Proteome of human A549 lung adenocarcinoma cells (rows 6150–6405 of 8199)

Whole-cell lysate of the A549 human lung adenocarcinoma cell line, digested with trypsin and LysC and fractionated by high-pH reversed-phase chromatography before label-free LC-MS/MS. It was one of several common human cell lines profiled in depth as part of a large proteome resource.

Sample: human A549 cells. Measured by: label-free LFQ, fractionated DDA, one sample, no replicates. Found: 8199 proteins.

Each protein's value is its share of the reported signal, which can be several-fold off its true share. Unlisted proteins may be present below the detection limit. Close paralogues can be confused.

| Gene | Accession | Name | Share (ppm) |
| --- | --- | --- | --- |
| CHPF | Q8IZ52 | Chondroitin sulfate synthase 2 | 3.6 |
| DENND1A | Q8TEH3 | DENN domain-containing protein 1A | 3.6 |
| IFT88 | Q13099 | Intraflagellar transport protein 88 homolog | 3.5 |
| NEIL2 | Q969S2 | Endonuclease 8-like 2 | 3.5 |
| NOTCH2 | Q04721 | Neurogenic locus notch homolog protein 2 | 3.5 |
| MTERF4 | Q7Z6M4 | Transcription termination factor 4, mitochondrial | 3.5 |
| HLCS | P50747 | Biotin--protein ligase | 3.5 |
| RPP21 | Q9H633 | Ribonuclease P protein subunit p21 | 3.5 |
| ZBED1 | O96006 | E3 SUMO-protein ligase ZBED1 | 3.5 |
| PNPLA4 | P41247 | Patatin-like phospholipase domain-containing protein 4 | 3.5 |
| PIK3CA | P42336 | Phosphatidylinositol 4,5-bisphosphate 3-kinase catalytic subunit alpha isoform | 3.5 |
| RBL2 | Q08999 | Retinoblastoma-like protein 2 | 3.5 |
| MED18 | Q9BUE0 | Mediator of RNA polymerase II transcription subunit 18 | 3.5 |
| DNMT3A | Q9Y6K1 | DNA (cytosine-5)-methyltransferase 3A | 3.5 |
| CTNNBIP1 | Q9NSA3 | Beta-catenin-interacting protein 1 | 3.5 |
| TTC21B | Q7Z4L5 | Tetratricopeptide repeat protein 21B | 3.5 |
| STIM2 | Q9P246 | Stromal interaction molecule 2 | 3.5 |
| VPS13D | Q5THJ4 | Intermembrane lipid transfer protein VPS13D | 3.5 |
| SNAP47 | Q5SQN1 | Synaptosomal-associated protein 47 | 3.5 |
| ELP4 | Q96EB1 | Elongator complex protein 4 | 3.5 |
| MAP3K21 | Q5TCX8 | Mitogen-activated protein kinase kinase kinase 21 | 3.5 |
| NOPCHAP1 | Q8N5I9 | NOP protein chaperone 1 | 3.5 |
| PPP1R13B | Q96KQ4 | Apoptosis-stimulating of p53 protein 1 | 3.5 |
| MAOA | P21397 | Amine oxidase [flavin-containing] A | 3.5 |
| PMM1 | Q92871 | Phosphomannomutase 1 | 3.5 |
| SLC29A3 | Q9BZD2 | Equilibrative nucleoside transporter 3 | 3.5 |
| CASP4 | P49662 | Caspase-4 | 3.5 |
| LRP8 | Q14114 | Low-density lipoprotein receptor-related protein 8 | 3.5 |
| PLEKHA1 | Q9HB21 | Pleckstrin homology domain-containing family A member 1 | 3.5 |
| RAF1 | P04049 | RAF proto-oncogene serine/threonine-protein kinase | 3.5 |
| NDUFAF5 | Q5TEU4 | Arginine-hydroxylase NDUFAF5, mitochondrial | 3.5 |
| GPRC5B | Q9NZH0 | G-protein coupled receptor family C group 5 member B | 3.5 |
| ELP6 | Q0PNE2 | Elongator complex protein 6 | 3.5 |
| MSMO1 | Q15800 | Methylsterol monooxygenase 1 | 3.5 |
| CD68 | P34810 | Macrosialin | 3.5 |
| RHBDF2 | Q6PJF5 | Inactive rhomboid protein 2 | 3.5 |
| CLN5 | O75503 | Bis(monoacylglycero)phosphate synthase CLN5 | 3.4 |
| FLCN | Q8NFG4 | Folliculin | 3.4 |
| MARCHF6 | O60337 | E3 ubiquitin-protein ligase MARCHF6 | 3.4 |
| MBD4 | O95243 | Methyl-CpG-binding domain protein 4 | 3.4 |
| POM121 | Q96HA1 | Nuclear envelope pore membrane protein POM 121 | 3.4 |
| CDKN2C | P42773 | Cyclin-dependent kinase 4 inhibitor C | 3.4 |
| CNTRL | Q7Z7A1 | Centriolin | 3.4 |
| CD55 | P08174 | Complement decay-accelerating factor | 3.4 |
| CCNDBP1 | O95273 | Cyclin-D1-binding protein 1 | 3.4 |
| MRPL54 | Q6P161 | Large ribosomal subunit protein mL54 | 3.4 |
| RESDA1 | Q5Y190 | Cadherin EGF LAG seven-pass G-type receptor 3 | 3.4 |
| ZNF706 | Q9Y5V0 | Zinc finger protein 706 | 3.4 |
| SLBP | Q14493 | Histone RNA hairpin-binding protein | 3.4 |
| ZBTB7A | O95365 | Zinc finger and BTB domain-containing protein 7A | 3.4 |
| PGS1 | Q32NB8 | CDP-diacylglycerol--glycerol-3-phosphate 3-phosphatidyltransferase, mitochondrial | 3.4 |
| MTF2 | Q9Y483 | Metal-response element-binding transcription factor 2 | 3.4 |
| ARL6 | Q9H0F7 | ADP-ribosylation factor-like protein 6 | 3.4 |
| NEDD9 | Q14511 | Enhancer of filamentation 1 | 3.4 |
| FBXO28 | Q9NVF7 | F-box only protein 28 | 3.4 |
| FAIM | Q9NVQ4 | Fas apoptotic inhibitory molecule 1 | 3.4 |
| TRAF7 | Q6Q0C0 | E3 ubiquitin-protein ligase TRAF7 | 3.4 |
| ADGRG2 | Q8IZP9 | Adhesion G-protein coupled receptor G2 | 3.4 |
| TEDC1 | Q86SX3 | Tubulin epsilon and delta complex protein 1 | 3.4 |
| PHC1 | P78364 | Polyhomeotic-like protein 1 | 3.4 |
| TUBGCP6 | Q96RT7 | Gamma-tubulin complex component 6 | 3.4 |
| MED11 | Q9P086 | Mediator of RNA polymerase II transcription subunit 11 | 3.4 |
| B9D2 | Q9BPU9 | B9 domain-containing protein 2 | 3.4 |
| C1orf50 | Q9BV19 | Uncharacterized protein C1orf50 | 3.4 |
| SELENOT | P62341 | Thioredoxin reductase-like selenoprotein T | 3.4 |
| TMEM223 | A0PJW6 | Transmembrane protein 223 | 3.4 |
| ATXN7L3B | Q96GX2 | Ataxin-7-like protein 3B | 3.4 |
| TMEM69 | Q5SWH9 | Transmembrane protein 69 | 3.4 |
| ERC2 | O15083 | ERC protein 2 | 3.4 |
| KIF20B | Q96Q89 | Kinesin-like protein KIF20B | 3.4 |
| FGF2 | P09038 | Fibroblast growth factor 2 | 3.4 |
| CLDND1 | Q9NY35 | Claudin domain-containing protein 1 | 3.4 |
| FAM118A | Q9NWS6 | Protein FAM118A | 3.4 |
| METTL5 | Q9NRN9 | rRNA N(6)-adenosine-methyltransferase METTL5 | 3.4 |
| E2F4 | Q16254 | Transcription factor E2F4 | 3.4 |
| FAS | P25445 | Tumor necrosis factor receptor superfamily member 6 | 3.3 |
| TFAP4 | Q01664 | Transcription factor AP-4 | 3.3 |
| FANCG | O15287 | Fanconi anemia group G protein | 3.3 |
| CALB2 | P22676 | Calretinin | 3.3 |
| SPP1 | P10451 | Osteopontin | 3.3 |
| INTS8 | Q75QN2 | Integrator complex subunit 8 | 3.3 |
| SLC30A9 | B2R745 |  | 3.3 |
| C1orf198 | Q9H425 | Uncharacterized protein C1orf198 | 3.3 |
| KRIT1 | O00522 | Krev interaction trapped protein 1 | 3.3 |
| HIRA | P54198 | Protein HIRA | 3.3 |
| ACAD11 | Q709F0 | Acyl-CoA dehydrogenase family member 11 | 3.3 |
| R3HCC1L | Q7Z5L2 | Coiled-coil domain-containing protein R3HCC1L | 3.3 |
| INO80E | Q8NBZ0 | INO80 complex subunit E | 3.3 |
| CENPVL2/CENPVL1/CENPVL3 | P0DPI3 | Centromere protein V-like protein 2 | 3.3 |
| TMLHE | Q9NVH6 | Trimethyllysine dioxygenase, mitochondrial | 3.3 |
| TMEM135 | Q86UB9 | Transmembrane protein 135 | 3.3 |
| LHPP | Q9H008 | Phospholysine phosphohistidine inorganic pyrophosphate phosphatase | 3.3 |
| DCAF6 | Q58WW2 | DDB1- and CUL4-associated factor 6 | 3.3 |
| CENPE | Q02224 | Centromere-associated protein E | 3.3 |
| KCTD9 | Q7L273 | BTB/POZ domain-containing protein KCTD9 | 3.3 |
| MTIF3 | Q9H2K0 | Translation initiation factor IF-3, mitochondrial | 3.3 |
| LMBRD2 | Q68DH5 | G-protein coupled receptor-associated protein LMBRD2 | 3.3 |
| AGAP3 | Q96P47 | Arf-GAP with GTPase, ANK repeat and PH domain-containing protein 3 | 3.3 |
| NSMAF | Q92636 | Protein FAN | 3.3 |
| CD58 | P19256 | Lymphocyte function-associated antigen 3 | 3.3 |
| SH2B1 | Q9NRF2 | SH2B adapter protein 1 | 3.3 |
| TAF1/TAF1L | P21675 | Transcription initiation factor TFIID subunit 1 | 3.3 |
| ZKSCAN1 | P17029 | Zinc finger protein with KRAB and SCAN domains 1 | 3.3 |
| DLG4 | P78352 | Disks large homolog 4 | 3.3 |
| EXOG | Q9Y2C4 | Nuclease EXOG, mitochondrial | 3.3 |
| B2R8U0 | B2R8U0 | cDNA, FLJ94063, highly similar to Homo sapiens activating transcription factor 7 (ATF7), mRNA | 3.3 |
| NCAPH2 | Q6IBW4 | Condensin-2 complex subunit H2 | 3.3 |
| CMTM6 | Q9NX76 | CKLF-like MARVEL transmembrane domain-containing protein 6 | 3.3 |
| DNAJC25 | Q9H1X3 | DnaJ homolog subfamily C member 25 | 3.3 |
| ANGEL2 | Q5VTE6 | Protein angel homolog 2 | 3.3 |
| POT1 | Q9NUX5 | Protection of telomeres protein 1 | 3.3 |
| DNAJA4 | Q8WW22 | DnaJ homolog subfamily A member 4 | 3.3 |
| RP2 | O75695 | Protein XRP2 | 3.3 |
| B4DZC6 | B4DZC6 | BBSome complex member BBS5 | 3.3 |
| NUF2 | Q9BZD4 | Kinetochore protein Nuf2 | 3.3 |
| ANAPC16 | Q96DE5 | Anaphase-promoting complex subunit 16 | 3.3 |
| C6orf47 | O95873 | Uncharacterized protein C6orf47 | 3.2 |
| CENPU | Q71F23 | Centromere protein U | 3.2 |
| DGLUCY | Q7Z3D6 | D-glutamate cyclase, mitochondrial | 3.2 |
| B2R4A2 | B2R4A2 | Cytochrome b-c1 complex subunit 7 | 3.2 |
| GPRASP2 | Q96D09 | G-protein coupled receptor-associated sorting protein 2 | 3.2 |
| TMCO3 | Q6UWJ1 | Transmembrane and coiled-coil domain-containing protein 3 | 3.2 |
| UMAD1 | C9J7I0 | UBAP1-MVB12-associated (UMA)-domain containing protein 1 | 3.2 |
| HJURP | Q8NCD3 | Holliday junction recognition protein | 3.2 |
| ABHD5 | Q8WTS1 | 1-acylglycerol-3-phosphate O-acyltransferase ABHD5 | 3.2 |
| MED30 | Q96HR3 | Mediator of RNA polymerase II transcription subunit 30 | 3.2 |
| ARRDC1 | Q8N5I2 | Arrestin domain-containing protein 1 | 3.2 |
| ESCO2 | Q56NI9 | N-acetyltransferase ESCO2 | 3.2 |
| ODF2 | Q5BJF6 | Outer dense fiber protein 2 | 3.2 |
| DCAF5 | Q96JK2 | DDB1- and CUL4-associated factor 5 | 3.2 |
| RNF34 | Q969K3 | E3 ubiquitin-protein ligase RNF34 | 3.2 |
| ENOSF1 | Q7L5Y1 | Mitochondrial enolase superfamily member 1 | 3.2 |
| SEMA3C | Q99985 | Semaphorin-3C | 3.2 |
| TMEM175 | Q9BSA9 | Endosomal/lysosomal proton channel TMEM175 | 3.2 |
| ZBTB8OS | Q8IWT0 | Protein archease | 3.2 |
| FEM1B | Q9UK73 | Protein fem-1 homolog B | 3.2 |
| C2CD2 | Q9Y426 | C2 domain-containing protein 2 | 3.2 |
| NHSL1 | Q5SYE7 | NHS-like protein 1 | 3.2 |
| MED13L | Q71F56 | Mediator of RNA polymerase II transcription subunit 13-like | 3.2 |
| TRAF3IP1 | Q8TDR0 | TRAF3-interacting protein 1 | 3.2 |
| EDRF1 | Q3B7T1 | Erythroid differentiation-related factor 1 | 3.2 |
| PPP1R35 | Q8TAP8 | Protein phosphatase 1 regulatory subunit 35 | 3.2 |
| GKAP1 | Q5VSY0 | G kinase-anchoring protein 1 | 3.2 |
| RNF10 | Q8N5U6 | E3 ubiquitin-protein ligase RNF10 | 3.2 |
| ATAD5 | Q96QE3 | ATPase family AAA domain-containing protein 5 | 3.2 |
| SMG7 | Q92540 | Nonsense-mediated mRNA decay factor SMG7 | 3.2 |
| RBM41 | Q96IZ5 | RNA-binding protein 41 | 3.2 |
| KAT6B | Q8WYB5 | Histone acetyltransferase KAT6B | 3.2 |
| PGGHG | Q32M88 | Protein-glucosylgalactosylhydroxylysine glucosidase | 3.2 |
| HRNR | Q86YZ3 | Hornerin | 3.2 |
| MED31 | Q9Y3C7 | Mediator of RNA polymerase II transcription subunit 31 | 3.2 |
| S1PR3 | Q99500 | Sphingosine 1-phosphate receptor 3 | 3.2 |
| TAF1C | Q15572 | TATA box-binding protein-associated factor RNA polymerase I subunit C | 3.2 |
| C3orf33 | Q6P1S2 | Protein C3orf33 | 3.2 |
| FXYD2 | P54710 | Sodium/potassium-transporting ATPase subunit gamma | 3.2 |
| TGS1 | Q96RS0 | Trimethylguanosine synthase | 3.1 |
| RPP14 | O95059 | Ribonuclease P protein subunit p14 | 3.1 |
| PLA2G15 | Q8NCC3 | Lysosomal phospholipase A and acyltransferase | 3.1 |
| TGFB1 | P01137 | Transforming growth factor beta-1 proprotein | 3.1 |
| CEP135 | Q66GS9 | Centrosomal protein of 135 kDa | 3.1 |
| ZNF330 | Q9Y3S2 | Zinc finger protein 330 | 3.1 |
| SFXN5 | Q8TD22 | Sideroflexin-5 | 3.1 |
| ALKBH6 | Q3KRA9 | Probable RNA/DNA demethylase ALKBH6 | 3.1 |
| NIPA1 | Q7RTP0 | Magnesium transporter NIPA1 | 3.1 |
| ABHD6 | Q9BV23 | Monoacylglycerol lipase ABHD6 | 3.1 |
| NAAA | Q02083 | N-acylethanolamine-hydrolyzing acid amidase | 3.1 |
| KLHDC10 | Q6PID8 | Kelch domain-containing protein 10 | 3.1 |
| MB21D2 | Q8IYB1 | Nucleotidyltransferase MB21D2 | 3.1 |
| ANAPC13 | Q9BS18 | Anaphase-promoting complex subunit 13 | 3.1 |
| A0A140VJM6 | A0A140VJM6 | Ketohexokinase | 3.1 |
| OSMR | Q99650 | Oncostatin-M-specific receptor subunit beta | 3.1 |
| LRRC14 | Q15048 | Leucine-rich repeat-containing protein 14 | 3.1 |
| MTRF1L | Q9UGC7 | Peptide chain release factor 1-like, mitochondrial | 3.1 |
| ITPR1 | A0A3B3ITU8 | Inositol 1,4,5-trisphosphate receptor | 3.1 |
| ABHD17B | Q5VST6 | Alpha/beta hydrolase domain-containing protein 17B | 3.1 |
| CREG1 | O75629 | Protein CREG1 | 3.1 |
| ZC3H8 | Q8N5P1 | Zinc finger CCCH domain-containing protein 8 | 3.1 |
| IDUA | P35475 | Alpha-L-iduronidase | 3.1 |
| KAT2A | Q92830 | Histone acetyltransferase KAT2A | 3.1 |
| MTNAP1 | Q9BSJ5 | Mitochondrial nucleoid-associated protein 1 | 3.1 |
| FADS3 | Q9Y5Q0 | Fatty acid desaturase 3 | 3.1 |
| MYH7B | A7E2Y1 | Myosin-7B | 3.1 |
| NCOA6 | Q14686 | Nuclear receptor coactivator 6 | 3.1 |
| CHD9 | Q3L8U1 | Chromodomain-helicase-DNA-binding protein 9 | 3.1 |
| NFATC1 | O95644 | Nuclear factor of activated T-cells, cytoplasmic 1 | 3.1 |
| MFHAS1 | Q9Y4C4 | Malignant fibrous histiocytoma-amplified sequence 1 | 3.1 |
| FAM111B | Q6SJ93 | Serine protease FAM111B | 3.1 |
| AMZ2 | Q86W34 | Archaemetzincin-2 | 3 |
| MBLAC1 | A4D2B0 | Metallo-beta-lactamase domain-containing protein 1 | 3 |
| LARP6 | Q9BRS8 | La-related protein 6 | 3 |
| SMIM26 | A0A096LP01 | Small integral membrane protein 26 | 3 |
| FER | P16591 | Tyrosine-protein kinase Fer | 3 |
| ZNF146 | Q15072 | Zinc finger protein OZF | 3 |
| TM2D3 | Q9BRN9 | TM2 domain-containing protein 3 | 3 |
| CENPO | Q9BU64 | Centromere protein O | 3 |
| TMEM63B | Q5T3F8 | Mechanosensitive cation channel TMEM63B | 3 |
| VHL | P40337 | von Hippel-Lindau disease tumor suppressor | 3 |
| UBE2F | Q969M7 | NEDD8-conjugating enzyme UBE2F | 3 |
| BCL7C | Q8WUZ0 | B-cell CLL/lymphoma 7 protein family member C | 3 |
| SLC37A4 | O43826 | Glucose-6-phosphate exchanger SLC37A4 | 3 |
| B4DRL6 | B4DRL6 | cDNA FLJ61354, highly similar to Homo sapiens activating transcription factor 7 interacting protein (ATF7IP), mRNA | 3 |
| DYNC2I1 | Q8WVS4 | Cytoplasmic dynein 2 intermediate chain 1 | 3 |
| TLK1 | Q9UKI8 | Serine/threonine-protein kinase tousled-like 1 | 3 |
| EXTL2 | Q9UBQ6 | Exostosin-like 2 | 3 |
| RPGR | Q92834 | X-linked retinitis pigmentosa GTPase regulator | 3 |
| MAP4K2 | Q12851 | Mitogen-activated protein kinase kinase kinase kinase 2 | 3 |
| TSC22D2 | O75157 | TSC22 domain family protein 2 | 3 |
| CWF19L2 | Q2TBE0 | CWF19-like protein 2 | 3 |
| PTPN3 | P26045 | Tyrosine-protein phosphatase non-receptor type 3 | 3 |
| CMTR2 | Q8IYT2 | Cap-specific mRNA (nucleoside-2'-O-)-methyltransferase 2 | 3 |
| KLHL7 | Q8IXQ5 | Kelch-like protein 7 | 3 |
| AP1S3 | Q96PC3 | AP-1 complex subunit sigma-3 | 3 |
| TEX30 | Q5JUR7 | Testis-expressed protein 30 | 3 |
| PAPPA | Q13219 | Pappalysin-1 | 3 |
| PPP1R37 | O75864 | Protein phosphatase 1 regulatory subunit 37 | 3 |
| TPRG1L | Q5T0D9 | Tumor protein p63-regulated gene 1-like protein | 3 |
| PASK | Q96RG2 | PAS domain-containing serine/threonine-protein kinase | 3 |
| SEMA4B | Q9NPR2 | Semaphorin-4B | 3 |
| ZMIZ2 | Q8NF64 | Zinc finger MIZ domain-containing protein 2 | 3 |
| OGFOD3 | Q6PK18 | 2-oxoglutarate and iron-dependent oxygenase domain-containing protein 3 | 3 |
| PHF20L1 | A8MW92 | PHD finger protein 20-like protein 1 | 3 |
| ALS2 | Q96Q42 | Alsin | 3 |
| ADCY6 | O43306 | Adenylate cyclase type 6 | 3 |
| MINK1 | Q8N4C8 | Misshapen-like kinase 1 | 3 |
| LENG9 | A0A087WVD1 | Leukocyte receptor cluster member 9 | 3 |
| YY2 | O15391 | Transcription factor YY2 | 3 |
| POLE2 | P56282 | DNA polymerase epsilon subunit 2 | 3 |
| RNF13 | O43567 | E3 ubiquitin-protein ligase RNF13 | 3 |
| EZH1 | Q92800 | Histone-lysine N-methyltransferase EZH1 | 3 |
| SMPDL3B | Q92485 | Acid sphingomyelinase-like phosphodiesterase 3b | 3 |
| C14orf119 | Q9NWQ9 | Uncharacterized protein C14orf119 | 3 |
| IFT52 | Q9Y366 | Intraflagellar transport protein 52 homolog | 3 |
| TLE5 | Q08117 | TLE family member 5 | 2.9 |
| JADE3 | Q92613 | Protein Jade-3 | 2.9 |
| GZF1 | Q9H116 | GDNF-inducible zinc finger protein 1 | 2.9 |
| PAAT | Q9H8K7 | ATPase PAAT | 2.9 |
| ANKRD39 | Q53RE8 | Ankyrin repeat domain-containing protein 39 | 2.9 |
| LPAR1 | Q92633 | Lysophosphatidic acid receptor 1 | 2.9 |
| DAB2IP | Q5VWQ8 | Disabled homolog 2-interacting protein | 2.9 |
| TUT1 | Q9H6E5 | Speckle targeted PIP5K1A-regulated poly(A) polymerase | 2.9 |
| WIPI2 | Q9Y4P8 | WD repeat domain phosphoinositide-interacting protein 2 | 2.9 |
| TBCEL | Q5QJ74 | Tubulin-specific chaperone cofactor E-like protein | 2.9 |
| LRRC8C | Q8TDW0 | Volume-regulated anion channel subunit LRRC8C | 2.9 |
| TMEM63A | O94886 | Mechanosensitive cation channel TMEM63A | 2.9 |
| PWWP2A | Q96N64 | PWWP domain-containing protein 2A | 2.9 |
| MGAT4B | Q9UQ53 | Alpha-1,3-mannosyl-glycoprotein 4-beta-N-acetylglucosaminyltransferase B | 2.9 |
| LIN7A | O14910 | Protein lin-7 homolog A | 2.9 |
| SERPING1 | P05155 | Plasma protease C1 inhibitor | 2.9 |
| PIMREG | Q9BSJ6 | Protein PIMREG | 2.9 |
| ZNF768 | Q9H5H4 | Zinc finger protein 768 | 2.9 |
| CCDC117 | Q8IWD4 | Coiled-coil domain-containing protein 117 | 2.9 |
| ORMDL1 | Q9P0S3 | ORM1-like protein 1 | 2.9 |
| SLC9A1 | P19634 | Sodium/hydrogen exchanger 1 | 2.9 |
| BMP2K | Q9NSY1 | BMP-2-inducible protein kinase | 2.9 |
| PTK7 | Q13308 | Inactive tyrosine-protein kinase 7 | 2.9 |
| UBE3B | Q7Z3V4 | Ubiquitin-protein ligase E3B | 2.9 |